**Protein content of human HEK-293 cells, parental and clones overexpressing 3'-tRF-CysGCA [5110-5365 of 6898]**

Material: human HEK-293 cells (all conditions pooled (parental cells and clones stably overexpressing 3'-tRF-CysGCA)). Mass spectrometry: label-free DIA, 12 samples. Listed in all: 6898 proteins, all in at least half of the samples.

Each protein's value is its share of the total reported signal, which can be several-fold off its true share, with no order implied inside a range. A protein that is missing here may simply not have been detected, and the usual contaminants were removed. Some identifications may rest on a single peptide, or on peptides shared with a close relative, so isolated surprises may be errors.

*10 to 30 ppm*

| Gene name | Description |
| --- | --- |
| ACAD11 | Acyl-CoA dehydrogenase family member 11 |
| ADAT3 | Probable inactive tRNA-specific adenosine deaminase-like protein 3 |
| AGPAT3 | 1-acyl-sn-glycerol-3-phosphate acyltransferase gamma |
| AGTRAP | Type-1 angiotensin II receptor-associated protein |
| AIF1L | Allograft inflammatory factor 1-like |
| AKR1C3 | Aldo-keto reductase family 1 member C3 |
| ALAS1 | 5-aminolevulinate synthase, non-specific, mitochondrial |
| ALKBH2 | DNA oxidative demethylase ALKBH2 |
| AMFR | E3 ubiquitin-protein ligase AMFR |
| AP5B1 | AP-5 complex subunit beta-1 |
| APH1A | Gamma-secretase subunit APH-1A |
| ARFGEF3 | Brefeldin A-inhibited guanine nucleotide-exchange protein 3 |
| ARHGEF40 | Rho guanine nucleotide exchange factor 40 |
| ARHGEF5 | Rho guanine nucleotide exchange factor 5 |
| ARRDC1 | Arrestin domain-containing protein 1 |
| ATP2B2 | Plasma membrane calcium-transporting ATPase 2 |
| AVEN | Cell death regulator Aven |
| B3GALT6 | Beta-1,3-galactosyltransferase 6 |
| BAG4 | BAG family molecular chaperone regulator 4 |
| BCL11A | BCL11 transcription factor A |
| BRCA1 | Breast cancer type 1 susceptibility protein |
| BUB1 | Mitotic checkpoint serine/threonine-protein kinase BUB1 |
| BUD23 | 18S rRNA (guanine-N(7))-methyltransferase |
| C2orf49 | Ashwin |
| C6orf120 | UPF0669 protein C6orf120 |
| C9orf78 | Splicing factor C9orf78 |
| CBR4 | 3-oxoacyl-[acyl-carrier-protein] reductase |
| CC2D1B | Coiled-coil and C2 domain-containing protein 1B |
| CCDC127 | Coiled-coil domain-containing protein 127 |
| CCDC18 | Coiled-coil domain-containing protein 18 |
| CCDC50 | Coiled-coil domain-containing protein 50 |
| CCNB2 | G2/mitotic-specific cyclin-B2 |
| CDKN1A | Cyclin-dependent kinase inhibitor 1 |
| CDKN2AIPNL | CDKN2AIP N-terminal-like protein |
| CEBPZOS | Protein CEBPZOS |
| CEP41 | Centrosomal protein of 41 kDa |
| CERS5 | Ceramide synthase 5 |
| CERS6 | Ceramide synthase 6 |
| CHCHD6 | MICOS complex subunit MIC25 |
| CHMP4BP1 | Putative charged multivesicular body protein 4B-like protein CHMP4BP1 |
| CHST14 | Carbohydrate sulfotransferase 14 |
| CIAO3 | Cytosolic iron-sulfur assembly component 3 |
| CISD3 | CDGSH iron-sulfur domain-containing protein 3, mitochondrial |
| CLK3 | Dual specificity protein kinase CLK3 |
| CNOT6L | CCR4-NOT transcription complex subunit 6-like |
| COA4 | Cytochrome c oxidase assembly factor 4 homolog, mitochondrial |
| COG3 | Conserved oligomeric Golgi complex subunit 3 |
| COL6A1 | Collagen alpha-1(VI) chain |
| COQ6 | Ubiquinone biosynthesis monooxygenase COQ6, mitochondrial |
| COQ8B | Atypical kinase COQ8B, mitochondrial |
| CRELD1 | Protein disulfide isomerase CRELD1 |
| CRYZL1 | Quinone oxidoreductase-like protein 1 |
| CTIF | CBP80/20-dependent translation initiation factor |
| CTU2 | Cytoplasmic tRNA 2-thiolation protein 2 |
| CYSTM1 | Cysteine-rich and transmembrane domain-containing protein 1 |
| DCTD | Deoxycytidylate deaminase |
| DIP2A | Disco-interacting protein 2 homolog A |
| DLG5 | Disks large homolog 5 |
| DMAP1 | DNA methyltransferase 1-associated protein 1 |
| DMWD | Dystrophia myotonica WD repeat-containing protein |
| DMXL1 | DmX-like protein 1 |
| DNAAF10 | Dynein axonemal assembly factor 10 |
| DNAJC5 | DnaJ homolog subfamily C member 5 |
| DNMBP | Dynamin-binding protein |
| DPP7 | Dipeptidyl peptidase 2 |
| DTL | Denticleless protein homolog |
| DTNA | Dystrobrevin alpha |
| DUS2 | tRNA-dihydrouridine(20) synthase [NAD(P)+]-like |
| DYNC2H1 | Cytoplasmic dynein 2 heavy chain 1 |
| EFR3A | Protein EFR3 homolog A |
| ERICH5 | Glutamate-rich protein 5 |
| ESS2 | Splicing factor ESS-2 homolog |
| EXT2 | Exostosin-2 |
| FAAP100 | Fanconi anemia core complex-associated protein 100 |
| FAIM | Fas apoptotic inhibitory molecule 1 |
| FAM118B | Protein FAM118B |
| FAM83D | Protein FAM83D |
| FAM83H | Protein FAM83H |
| FDX2 | Ferredoxin-2, mitochondrial |
| FOXO3B/FOXO3 | Forkhead box protein O3B |
| FTH1 | Ferritin heavy chain |
| GABARAP | Gamma-aminobutyric acid receptor-associated protein |
| GAN | Gigaxonin |
| GATD1 | Glutamine amidotransferase-like class 1 domain-containing protein 1 |
| GNG7 | Guanine nucleotide-binding protein G(I)/G(S)/G(O) subunit gamma-7 |
| GNPDA2 | Glucosamine-6-phosphate deaminase 2 |
| GPATCH4 | G patch domain-containing protein 4 |
| GPC6/GPC4 | Glypican-6 |
| GSDMD | Gasdermin-D |
| GTF2E2 | Transcription initiation factor IIE subunit beta |
| GTF3C6 | General transcription factor 3C polypeptide 6 |
| GXYLT1 | Glucoside xylosyltransferase 1 |
| HDHD3 | Haloacid dehalogenase-like hydrolase domain-containing protein 3 |
| HELB | DNA helicase B |
| HEYL | Hairy/enhancer-of-split related with YRPW motif-like protein |
| HGSNAT | Heparan-alpha-glucosaminide N-acetyltransferase |
| HIRA | Protein HIRA |
| HMBOX1 | Homeobox-containing protein 1 |
| HMMR | Hyaluronan mediated motility receptor |
| HOXA13 | Homeobox protein Hox-A13 |
| IFI30 | Gamma-interferon-inducible lysosomal thiol reductase |
| INTS5 | Integrator complex subunit 5 |
| IREB2 | Iron-responsive element-binding protein 2 |
| ISL2 | Insulin gene enhancer protein ISL-2 |
| ITSN2 | Intersectin-2 |
| KATNB1 | Katanin p80 WD40 repeat-containing subunit B1 |
| KDM1B | Lysine-specific histone demethylase 2 |
| KDM3A | Lysine-specific demethylase 3A |
| KDM4B | Lysine-specific demethylase 4B |
| KIAA0930 | Uncharacterized protein KIAA0930 |
| KIF18B | Kinesin-like protein KIF18B |
| KLC3 | Kinesin light chain 3 |
| LACTB | Serine beta-lactamase-like protein LACTB, mitochondrial |
| LIAS | Lipoyl synthase, mitochondrial |
| LIN9 | Protein lin-9 homolog |
| LYRM7 | Complex III assembly factor LYRM7 |
| MAP2 | Microtubule-associated protein 2 |
| MCAM | Cell surface glycoprotein MUC18 |
| MECR | Enoyl-[acyl-carrier-protein] reductase, mitochondrial |
| MEIS1/MEIS2 | Homeobox protein Meis1 |
| METTL9 | Protein-L-histidine N-pros-methyltransferase |
| MFSD1 | Lysosomal dipeptide transporter MFSD1 |
| MFSD8 | Major facilitator superfamily domain-containing protein 8 |
| MGMT | Methylated-DNA--protein-cysteine methyltransferase |
| MIX23 | Protein MIX23 |
| MLF2 | Myeloid leukemia factor 2 |
| MRC2 | C-type mannose receptor 2 |
| MSRA | Mitochondrial peptide methionine sulfoxide reductase |
| MTM1 | Myotubularin |
| MTMR2 | Phosphatidylinositol-3,5-bisphosphate 3-phosphatase MTMR2 |
| MTMR3 | Phosphatidylinositol-3,5-bisphosphate 3-phosphatase MTMR3 |
| MUL1 | Mitochondrial ubiquitin ligase activator of NFKB 1 |
| MVK | Mevalonate kinase |
| MYD88 | Myeloid differentiation primary response protein MyD88 |
| NAF1 | H/ACA ribonucleoprotein complex non-core subunit NAF1 |
| NCK1 | SH2/SH3 adapter protein NCK1 |
| NDUFA2 | NADH dehydrogenase [ubiquinone] 1 alpha subcomplex subunit 2 |
| NEMP1 | Nuclear envelope integral membrane protein 1 |
| NFATC2IP | NFATC2-interacting protein |
| NFIA/NFIX/NFIB/… | Nuclear factor 1 A-type |
| NFKB2 | Nuclear factor NF-kappa-B p100 subunit |
| NFRKB | Nuclear factor related to kappa-B-binding protein |
| NHLRC3 | NHL repeat-containing protein 3 |
| NKAPD1 | Uncharacterized protein NKAPD1 |
| NKX2-5/NKX2-1/NKX2-4 | Homeobox protein Nkx-2.5 |
| NQO2 | Ribosyldihydronicotinamide dehydrogenase [quinone] |
| NSMCE3 | Non-structural maintenance of chromosomes element 3 homolog |
| NUDT16 | U8 snoRNA-decapping enzyme |
| NUDT2 | Bis(5'-nucleosyl)-tetraphosphatase [asymmetrical] |
| NUP42 | Nucleoporin NUP42 |
| OR5AC2 | Olfactory receptor 5AC2 |
| PAIP2B | Polyadenylate-binding protein-interacting protein 2B |
| PARP14 | Protein mono-ADP-ribosyltransferase PARP14 |
| PATJ | InaD-like protein |
| PET100 | Protein PET100 homolog, mitochondrial |
| PHKG2 | Phosphorylase b kinase gamma catalytic chain, liver/testis isoform |
| PIGBOS1 | Protein PIGBOS1 |
| PIGG | GPI ethanolamine phosphate transferase 2, catalytic subunit |
| PIGH | Phosphatidylinositol N-acetylglucosaminyltransferase subunit H |
| PIK3R3/PIK3R1/PIK3R2 | Phosphatidylinositol 3-kinase regulatory subunit gamma |
| PIPSL | Putative PIP5K1A and PSMD4-like protein |
| PLPP3 | Phospholipid phosphatase 3 |
| PLSCR1 | Phospholipid scramblase 1 |
| PMM1 | Phosphomannomutase 1 |
| POLG | DNA polymerase subunit gamma-1 |
| POLR3D | DNA-directed RNA polymerase III subunit RPC4 |
| POMGNT1 | Protein O-linked-mannose beta-1,2-N-acetylglucosaminyltransferase 1 |
| PPM1H | Protein phosphatase 1H |
| PPP1R35 | Protein phosphatase 1 regulatory subunit 35 |
| PPP2R2D | Serine/threonine-protein phosphatase 2A 55 kDa regulatory subunit B delta isoform |
| PRKCB | Protein kinase C beta type |
| PRKRIP1 | PRKR-interacting protein 1 |
| PRMT6 | Protein arginine N-methyltransferase 6 |
| RAB11FIP5 | Rab11 family-interacting protein 5 |
| RAB39A | Ras-related protein Rab-39A |
| RAD1 | Cell cycle checkpoint protein RAD1 |
| RAD17 | Cell cycle checkpoint protein RAD17 |
| RBMX2 | RNA-binding motif protein, X-linked 2 |
| REEP4 | Receptor expression-enhancing protein 4 |
| REPIN1 | DNA-binding protein REPIN1 |
| REXO1 | RNA exonuclease 1 homolog |
| RPE/RPEL1 | Ribulose-phosphate 3-epimerase |
| RPS6KA4/RPS6KA5 | Ribosomal protein S6 kinase alpha-4 |
| RSBN1L | Lysine-specific demethylase RSBN1L |
| S100A13 | Protein S100-A13 |
| SDC2 | Syndecan-2 |
| SEC14L2 | SEC14-like protein 2 |
| SEPTIN6 | Septin-6 |
| SFT2D3 | Vesicle transport protein SFT2C |
| SH3BGRL2 | SH3 domain-binding glutamic acid-rich-like protein 2 |
| SIK3 | Serine/threonine-protein kinase SIK3 |
| SKP2 | S-phase kinase-associated protein 2 |
| SLC1A3 | Excitatory amino acid transporter 1 |
| SLC38A7 | Sodium-coupled neutral amino acid transporter 7 |
| SLC39A8 | Metal cation symporter ZIP8 |
| SLC44A1 | Choline transporter-like protein 1 |
| SLC44A2 | Choline transporter-like protein 2 |
| SLC4A7 | Sodium bicarbonate cotransporter 3 |
| SLFN5 | Schlafen family member 5 |
| SLMAP | Sarcolemmal membrane-associated protein |
| SMARCD3/SMARCD2 | SWI/SNF-related matrix-associated actin-dependent regulator of chromatin subfamily D member 3 |
| SNUPN | Snurportin-1 |
| SNX11 | Sorting nexin-11 |
| SNX13 | Sorting nexin-13 |
| SPARC | SPARC |
| SRCAP | Helicase SRCAP |
| SSNA1 | Microtubule nucleation factor SSNA1 |
| STAMBPL1 | AMSH-like protease |
| STARD3 | StAR-related lipid transfer protein 3 |
| STBD1 | Starch-binding domain-containing protein 1 |
| STXBP4 | Syntaxin-binding protein 4 |
| SV2A | Synaptic vesicle glycoprotein 2A |
| TAF4 | Transcription initiation factor TFIID subunit 4 |
| TANC1 | Protein TANC1 |
| TBC1D22A | TBC1 domain family member 22A |
| TBC1D5 | TBC1 domain family member 5 |
| TDRD7 | Tudor domain-containing protein 7 |
| TEAD1/TEAD3/TEAD4 | Transcriptional enhancer factor TEF-1 |
| TFPT | TCF3 fusion partner |
| THEM4 | Acyl-coenzyme A thioesterase THEM4 |
| TIMM10 | Mitochondrial import inner membrane translocase subunit Tim10 |
| TIMM29 | Mitochondrial import inner membrane translocase subunit Tim29 |
| TIPIN | TIMELESS-interacting protein |
| TJAP1 | Tight junction-associated protein 1 |
| TLK2 | Serine/threonine-protein kinase tousled-like 2 |
| TMBIM6 | Bax inhibitor 1 |
| TMEM181 | Transmembrane protein 181 |
| TMEM50B | Transmembrane protein 50B |
| TMF1 | TATA element modulatory factor |
| TMOD1 | Tropomodulin-1 |
| TOR2A | Torsin-2A |
| TPRA1 | Transmembrane protein adipocyte-associated 1 |
| TRAPPC11 | Trafficking protein particle complex subunit 11 |
| TRIM32 | E3 ubiquitin-protein ligase TRIM32 |
| TRMT13 | tRNA:m(4)X modification enzyme TRM13 homolog |
| TRPS1 | Zinc finger transcription factor Trps1 |
| TSPAN31 | Tetraspanin-31 |
| TSR3 | 18S rRNA aminocarboxypropyltransferase |
| TTYH3 | Protein tweety homolog 3 |
| TUBGCP6 | Gamma-tubulin complex component 6 |
| UBAC2 | Ubiquitin-associated domain-containing protein 2 |
| UBL7 | Ubiquitin-like protein 7 |
| UQCR11 | Cytochrome b-c1 complex subunit 10 |
| URGCP | Up-regulator of cell proliferation |
| UTP23 | rRNA-processing protein UTP23 homolog |
| UXT | Protein UXT |
| WAC | WW domain-containing adapter protein with coiled-coil |
| WDR76 | WD repeat-containing protein 76 |
| ZCRB1 | Zinc finger CCHC-type and RNA-binding motif-containing protein 1 |
| ZHX2 | Zinc fingers and homeoboxes protein 2 |
| ZNF443/ZNF799 | Zinc finger protein 443 |
| ZNF580 | Zinc finger protein 580 |
| ZNF592 | Zinc finger protein 592 |
| ZNF711 | Zinc finger protein 711 |
| ZSCAN18 | Zinc finger and SCAN domain-containing protein 18 |
| ZYG11B | Protein zyg-11 homolog B |